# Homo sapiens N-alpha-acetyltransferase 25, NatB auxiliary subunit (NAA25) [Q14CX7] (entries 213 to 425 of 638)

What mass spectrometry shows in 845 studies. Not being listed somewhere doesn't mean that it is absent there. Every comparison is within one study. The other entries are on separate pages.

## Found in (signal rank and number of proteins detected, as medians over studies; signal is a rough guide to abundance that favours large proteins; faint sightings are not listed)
  bone marrow stromal stem cells | no. 1700 of 3700 (1 study)
  triple-negative breast cancer cells | no. 1300 of 2300 (1 study)
  ES-2 cells | no. 1900 of 4800 (1 study)
  RERF-LC-KJ cells | no. 1600 of 3300 (1 study)
  ME-1 cells | no. 2100 of 5800 (1 study)
  MEG-01 cells | no. 2400 of 7300 (2 studies, 2100 to 2700)
  Ewing sarcoma cells | no. 2400 of 7300 (1 study)
  MCF-7 cells | no. 2100 of 5400 (25 studies, middle half 1400 to 2400)
  Jurkat cells | no. 2200 of 6300 (16 studies, middle half 1900 to 2600)
  embryoid bodies | no. 2400 of 7200 (1 study)
  mesenchymal stem cells | no. 2200 of 6300 (3 studies, 1600 to 3200)
  RS4;11 cells | no. 2200 of 5800 (1 study)
  LNCaP cells | no. 2300 of 6300 (5 studies, 1500 to 3200)
  MV4-11 cells | no. 2400 of 7000 (4 studies, 2000 to 2500)
  urothelial cells | no. 2500 of 7500 (1 study)
  prostate cancer organoids | no. 2400 of 7100 (1 study)
  HepAD38 cells | no. 1900 of 4400 (1 study)
  WM239A cells | no. 2400 of 7200 (1 study)
  HPNE cells | no. 2000 of 4900 (1 study)
  dermal microvascular endothelial cells | no. 2400 of 6700 (2 studies, 2000 to 2700)
  EOL-1 cells | no. 2200 of 5900 (1 study)
  A1847 cells | no. 1900 of 4400 (1 study)
  breast tumor | no. 2100 of 5400 (2 studies, 1900 to 2400)
  HaCaT cells | no. 2700 of 8400 (3 studies, 2400 to 3100)
  liver sinusoidal endothelial cells | no. 2400 of 6800 (1 study)
  Kasumi-1 cells | no. 2000 of 4500 (3 studies, 1900 to 2600)
  OPM-2 cells | no. 2600 of 8100 (1 study)
  UMRC-2 cells | no. 1400 of 2400 (1 study)
  U2OS cells | no. 2300 of 5900 (16 studies, middle half 1700 to 2300)
  induced neurons | no. 2400 of 6700 (4 studies, 2200 to 2900)
  RT-112 cells | no. 1500 of 2600 (2 studies, 1300 to 1700)
  lung microvascular endothelial cells | no. 2000 of 4600 (1 study)
  bone marrow plasma cells | no. 2100 of 4900 (2 studies, 1700 to 2400)
  AGS cells | no. 2100 of 5300 (3 studies, 2100 to 2600)
  HepG2 cells | no. 2500 of 7000 (16 studies, middle half 2000 to 2900)
  bladder cancer cell lines | no. 2100 of 4900 (1 study)
  PeTa cells | no. 1800 of 3700 (1 study)
  ML-2 cells | no. 2300 of 5800 (1 study)
  2102Ep cells | no. 1700 of 3200 (1 study)
  foreskin fibroblasts | no. 2500 of 7200 (1 study)
  H460 cells | no. 2400 of 6500 (1 study)
  urothelial cells (Homo sapiens with BK polyomavirus) | no. 2600 of 7500 (1 study)
  OVCAR-3 cells | no. 2800 of 8700 (2 studies, 1700 to 3900)
  SCC61 cells | no. 1700 of 3300 (1 study)
  ARPE-19 cells | no. 2400 of 6600 (2 studies, 2300 to 2600)
  SK-N-BE(2) cells (Homo sapiens with Human alphaherpesvirus 3) | no. 2300 of 5600 (1 study)
  DAOY cells | no. 2300 of 5900 (2 studies, 1500 to 3100)
  MO3.13 cells | no. 1700 of 3200 (1 study)
  HUVEC | no. 2400 of 6500 (5 studies, 1700 to 3300)
  skin organoid epidermis | no. 2600 of 7100 (1 study)
  92-1 cells | no. 1700 of 2900 (1 study)
  QH cells | no. 1800 of 3500 (1 study)
  T-ALL cells | no. 2600 of 7500 (1 study)
  neuroblastoma cells | no. 1900 of 3800 (1 study)
  fibroblasts (Homo sapiens with Murine respirovirus) | no. 2600 of 7300 (1 study)
  THP-1 macrophages (Homo sapiens with Vaccinia virus) | no. 2600 of 7200 (1 study)
  blood | no. 1800 of 3400 (1 study)
  hESC-derived organoids | no. 2600 of 7200 (1 study)
  293T cells (Homo sapiens with Severe acute respiratory syndrome coronavirus 2) | no. 2700 of 7600 (1 study)
  iPSC-derived astrocytes (Homo sapiens with JC polyomavirus) | no. 2700 of 7600 (1 study)
  iPSC-derived cardiomyocyte differentiation culture | no. 2000 of 4400 (1 study)
  MOLM-13 cells | no. 2400 of 5800 (3 studies, 1800 to 2900)
  cerebral organoids | no. 2500 of 6800 (5 studies, 1100 to 5200)
  Huh7 cells | no. 2600 of 7400 (9 studies, middle half 2200 to 2900)
  glioblastoma cells | no. 2600 of 7200 (3 studies, 960 to 3100)
  granulosa cells | no. 2200 of 5200 (2 studies, 2100 to 2300)
  PLB-985 cells | no. 2400 of 5900 (1 study)
  patient-derived tumoroids | no. 2500 of 6600 (1 study)
  N/TERT keratinocytes | no. 2100 of 4700 (1 study)
  NBL-S cells | no. 1900 of 3900 (1 study)
  KYSE-270 cells | no. 2800 of 8300 (1 study)
  A375R cells | no. 2300 of 5600 (1 study)
  neural progenitor cells | no. 2700 of 7500 (2 studies, 2100 to 3200)
  SIG-M5 cells | no. 2400 of 5800 (1 study)
  KG-1a cells | no. 2400 of 6000 (1 study)
  Caco-2 cells (Homo sapiens with Severe acute respiratory syndrome coronavirus 2) | no. 2300 of 5200 (3 studies, 1500 to 3000)
  stem cell-derived cerebral organoids | no. 2300 of 5600 (1 study)
  colon cancer cells | no. 2400 of 6100 (1 study)
  SGBS preadipocytes | no. 1600 of 2600 (1 study)
  Calu-3 cells (Homo sapiens with Severe acute respiratory syndrome coronavirus 2) | no. 2700 of 7400 (4 studies, 1600 to 2800)
  MKN45 cells | no. 1500 of 2400 (1 study)
  LP-1 cells | no. 2800 of 8100 (1 study)
  NB4 cells | no. 2200 of 4900 (2 studies, 2000 to 2500)
  KG-1 cells | no. 2400 of 6000 (1 study)
  BT-20 cells | no. 2500 of 6000 (2 studies, 2400 to 2500)
  Burkitt lymphoma tumor | no. 2200 of 4900 (1 study)
  pancreatic cancer cell lines | no. 1900 of 3500 (1 study)
  soleus muscle | no. 2200 of 4700 (2 studies, 1500 to 2800)
  enteroids | no. 2500 of 6300 (1 study)
  KMS-34 cells | no. 2200 of 4700 (1 study)
  KGN cells | no. 2000 of 4100 (1 study)
  gastric cancer cell lines | no. 2800 of 7500 (1 study)
  SW1710 cells | no. 1600 of 2500 (1 study)
  NCI-H1975 cells | no. 2900 of 7900 (1 study)
  brain microvascular endothelial cells | no. 2200 of 4900 (5 studies, 2000 to 2600)
  iPSC-derived endothelial cells | no. 2600 of 6700 (1 study)
  colorectal tumor | no. 2900 of 8000 (2 studies, 1200 to 4600)
  HUVEC-CS cells | no. 2500 of 5900 (1 study)
  Expi293F cells | no. 1900 of 3400 (1 study)
  skeletal muscle | no. 2200 of 4700 (3 studies, 1400 to 2600)
  HLE-B3 cells | no. 2200 of 4600 (1 study)
  OKF6/TERT1 cells | no. 2100 of 4100 (1 study)
  aortic endothelial cells | no. 3000 of 8600 (1 study)
  OCI-AML5 cells | no. 2500 of 5900 (1 study)
  pancreatic islets | no. 2500 of 5800 (2 studies, 2400 to 2600)
  left ventricle | no. 2700 of 6700 (2 studies, 2400 to 3000)
  NCI-H1650 cells | no. 1900 of 3300 (1 study)
  heart left ventricle | no. 2700 of 6800 (2 studies, 2400 to 3100)
  lung | no. 3100 of 8800 (3 studies, 1800 to 4700)
  iPSC-derived myoblasts | no. 2500 of 5700 (1 study)
  CHLA-266 cells | no. 1700 of 2700 (1 study)
  Huh7 cells (Homo sapiens with Severe acute respiratory syndrome coronavirus 2) | no. 2900 of 7600 (1 study)
  alveolar type 2 epithelial cells | no. 1700 of 2600 (1 study)
  ChiPS4 cells | no. 2100 of 3900 (1 study)
  T cells | no. 2200 of 4200 (2 studies, 2100 to 2200)
  HEL cells | no. 2500 of 5500 (1 study)
  DLD-1 cells | no. 2200 of 4200 (8 studies, middle half 1900 to 2300)
  Mono-Mac-6 cells | no. 2600 of 6000 (1 study)
  CD34+ hematopoietic stem/progenitor cells | no. 2800 of 7000 (1 study)
  SD-1 cells | no. 2500 of 5700 (1 study)
  MelJuSo cells | no. 2400 of 5000 (2 studies, 2100 to 2700)
  limbal epithelial stem cells | no. 2200 of 4100 (1 study)
  fibroblasts | no. 2800 of 6800 (5 studies, 2400 to 3400)
  143B cells | no. 2300 of 4500 (1 study)
  PL-21 cells | no. 2600 of 5700 (1 study)
  U251 cells | no. 2800 of 6600 (2 studies, 2500 to 3000)
  HFF-1 cells (Homo sapiens with Human betaherpesvirus 5) | no. 2400 of 5100 (1 study)
  A431 cells | no. 3000 of 7900 (3 studies, 2500 to 4000)
  epithelial cells | no. 1800 of 2900 (1 study)
  KURAMOCHI cells | no. 2400 of 5100 (1 study)
  ovarian tumor | no. 2900 of 7300 (3 studies, 2800 to 3500)
  SK-MEL-239 cells | no. 2300 of 4700 (1 study)
  NCI-H292 cells | no. 2600 of 6000 (1 study)
  lentoid bodies | no. 3200 of 8700 (1 study)
  brain endothelial cells | no. 3100 of 8500 (1 study)
  trophoblast stem cells | no. 2500 of 5200 (2 studies, 2300 to 2700)
  SeAx cells | no. 2000 of 3500 (1 study)
  NCI-H838 cells | no. 1900 of 3100 (1 study)
  platelets | no. 1900 of 3100 (1 study)
  dermal fibroblasts | no. 2600 of 5800 (5 studies, 2200 to 3700)
  RMG-1 cells | no. 1700 of 2500 (1 study)
  intestinal epithelial cell monolayers | no. 2600 of 5500 (1 study)
  neural stem cells | no. 3200 of 8400 (2 studies, 2900 to 3500)
  naive T cells | no. 2500 of 5400 (1 study)
  LS174T cells | no. 2400 of 4700 (2 studies)
  HFF-1 cells | no. 2500 of 5400 (3 studies, 2100 to 2600)
  NLF cells | no. 2100 of 3600 (1 study)
  exocrine pancreas | no. 2700 of 5800 (2 studies, 2200 to 3200)
  OCI-AML2 cells | no. 2500 of 5200 (2 studies, 2400 to 2700)
  AC16 cells | no. 2800 of 6500 (2 studies, 2200 to 3500)
  MM.1S cells | no. 2900 of 6800 (5 studies, 2300 to 3500)
  pancreatic cancer cells | no. 2800 of 6300 (3 studies, 1500 to 2800)
  iPSC-derived cardiomyocytes | no. 2800 of 6400 (4 studies, 1900 to 3800)
  THP-1 macrophages | no. 2600 of 5500 (6 studies, 1900 to 3100)
  Calu-3 cells | no. 3000 of 7400 (2 studies, 2800 to 3300)
  SK-MEL-2 cells | no. 2900 of 6600 (1 study)
  medulloblastoma tumor | no. 3200 of 8300 (1 study)
  iPSC-derived astrocytes | no. 3000 of 6900 (3 studies, 2800 to 4600)
  SK-OV-3 cells | no. 2500 of 4800 (3 studies, 1600 to 2600)
  ECRF24 cells | no. 2100 of 3300 (1 study)
  BxPC-3 cells | no. 2100 of 3400 (2 studies)
  EA.hy926 cells | no. 3200 of 7900 (2 studies, 2500 to 3900)
  kidney endothelial cells | no. 3300 of 8500 (1 study)
  liver endothelial cells | no. 3300 of 8400 (1 study)
  lung endothelial cells | no. 3300 of 8500 (1 study)
  CaOV3 cells | no. 2600 of 5000 (1 study)
  NCI-H2030 cells | no. 2700 of 5600 (2 studies, 2700 to 2800)
  Capan-2 cells | no. 2600 of 4900 (1 study)
  endothelial cells | no. 2400 of 4300 (1 study)
  HK-2 cells (Homo sapiens with Severe acute respiratory syndrome coronavirus 2) | no. 2400 of 4300 (1 study)
  3D bone model | no. 2100 of 3300 (1 study)
  CD4+ T cells | no. 3200 of 7700 (2 studies, 1900 to 4600)
  dental pulp stem cells | no. 2400 of 4400 (1 study)
  THP-1 cells | no. 2900 of 6100 (10 studies, middle half 2400 to 3200)
  JHOC-5 cells | no. 3100 of 6900 (2 studies, 2200 to 3900)
  dermal lymphatic endothelial cells | no. 2500 of 4600 (1 study)
  LPS141 cells | no. 3000 of 6600 (1 study)
  bone marrow mesenchymal stromal cells | no. 2800 of 5800 (1 study)
  cardiac endothelial cells | no. 3400 of 8400 (1 study)
  stem cell-derived islets | no. 2500 of 4700 (1 study)
  keratinocytes | no. 2400 of 4200 (3 studies, 2200 to 2500)
  OV81.2 cells | no. 3200 of 7200 (1 study)
  IMR-32 cells | no. 2100 of 3200 (1 study)
  P12-ICHIKAWA cells | no. 2200 of 3300 (1 study)
  MDA-MB-415 cells | no. 2400 of 4000 (1 study)
  fibroblasts (Homo sapiens with Human betaherpesvirus 5) | no. 3100 of 6900 (1 study)
  Purkinje cells | no. 2200 of 3400 (1 study)
  iPSC-derived microglia | no. 3100 of 6700 (2 studies, 2300 to 3900)
  iPSC-derived neural cells | no. 3500 of 8300 (1 study)
  medulloblastoma | no. 3300 of 7700 (2 studies, 3200 to 3500)
  microglia | no. 3200 of 7200 (1 study)
  liver metastasis | no. 3200 of 7000 (1 study)
  blood outgrowth endothelial cells | no. 3500 of 8300 (1 study)
  bronchial epithelial cells (Homo sapiens with Severe acute respiratory syndrome-related coronavirus) | no. 2800 of 5400 (1 study)
  HCC1937 cells | no. 2400 of 4100 (1 study)
  IGROV1 cells | no. 2800 of 5200 (1 study)
  Caco-2 cells | no. 2800 of 5200 (5 studies, 1600 to 3000)
  skin | no. 2500 of 4400 (2 studies, 2300 to 2800)
  ACHN cells | no. 2200 of 3400 (1 study)
  coronary artery endothelial cells | no. 2600 of 4800 (2 studies, 2400 to 2900)
  iPSC-derived macrophages | no. 3300 of 7200 (2 studies, 2500 to 4000)
  endothelial colony forming cells | no. 3500 of 8300 (1 study)
  skin fibroblasts | no. 2500 of 4300 (4 studies, 1600 to 4600)
  iPSC-derived dopaminergic neurons | no. 3600 of 8800 (1 study)
  aortic smooth muscle cells | no. 2800 of 5300 (1 study)
  mature monocyte-derived dendritic cells (Homo sapiens with human herpesvirus 1) | no. 2400 of 3800 (1 study)
  OVSAHO cells | no. 2700 of 5000 (1 study)
  iPSC-derived midbrain progenitor cells | no. 3200 of 6700 (1 study)
  monocyte-derived macrophages | no. 3000 of 5800 (2 studies, 2200 to 3700)
  diffuse intrinsic pontine glioma cells | no. 2400 of 3800 (1 study)
  HFFF-TERT fibroblasts (Homo sapiens with human cytomegalovirus) | no. 3000 of 5800 (1 study)
  lung tumor | no. 3200 of 6600 (3 studies, 2900 to 4600)
  iPSC-derived cortical neurons | no. 2900 of 5500 (2 studies, 2400 to 3400)